**Prolinamide**

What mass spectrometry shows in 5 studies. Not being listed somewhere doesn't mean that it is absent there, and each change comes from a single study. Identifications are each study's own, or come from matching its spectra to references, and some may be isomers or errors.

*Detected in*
* blood serum (Homo sapiens)  1 study
* urine (Homo sapiens)  1 study
* blood plasma (Homo sapiens)  1 study
* embryonic liver (Mus musculus)  1 study
* embryonic cerebrospinal fluid (Mus musculus)  1 study
* blood serum (Mus musculus)  1 study
* small intestine lumen (microbial community with Homo sapiens)  1 study
* stool (microbial community with Homo sapiens)  1 study

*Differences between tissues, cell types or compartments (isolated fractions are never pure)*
* olfactory bulb vs cerebral cortex [brain regions of 92-week-old wild-type C57BL/6N mice]: 1.8-fold higher (n=15)